nsfl1c NSFL1 cofactor p47, Danio rerio [F1Q8D2]

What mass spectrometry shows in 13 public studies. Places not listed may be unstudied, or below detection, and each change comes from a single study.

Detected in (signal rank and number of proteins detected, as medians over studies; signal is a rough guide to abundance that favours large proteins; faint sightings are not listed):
- sperm; #190 of 4700 (1 study)
- PAC2 cells; #350 of 6400 (1 study)
- endothelial cells; #390 of 2000 (1 study)
- testis; #350 of 1100 (1 study)
- atrium; #840 of 5300 (1 study)
- ventricle; #860 of 5000 (1 study)
- larva; #760 of 3700 (2 studies, 670 to 860)
- embryo; #410 of 1000 (2 studies, 250 to 570)
- eye; #830 of 2700 (1 study)
- larval trunk; #1200 of 5700 (1 study)
- liver; #1200 of 5200 (1 study)

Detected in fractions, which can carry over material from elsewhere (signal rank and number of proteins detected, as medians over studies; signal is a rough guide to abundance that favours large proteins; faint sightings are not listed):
- lens, cortex; #370 of 1600 (1 study)
- lens, nucleus; #430 of 1500 (1 study)